== A0A1X7YHV0, Malic enzyme in Zea mays ==

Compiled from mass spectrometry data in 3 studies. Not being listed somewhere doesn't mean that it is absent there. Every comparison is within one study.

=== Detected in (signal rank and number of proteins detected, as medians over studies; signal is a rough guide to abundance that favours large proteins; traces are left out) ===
leaf	no. 74 of 1700 (1 study)
root	no. 690 of 2200 (1 study)

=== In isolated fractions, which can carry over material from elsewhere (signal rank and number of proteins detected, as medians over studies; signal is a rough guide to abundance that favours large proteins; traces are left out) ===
leaf, depleted of abundant proteins	no. 34 of 2100 (1 study)

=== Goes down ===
drought (10 days) vs well-watered, in inbred B73 — RuBisCO-depleted leaf extracts of maize inbred B73 — 4.8-fold (n=3)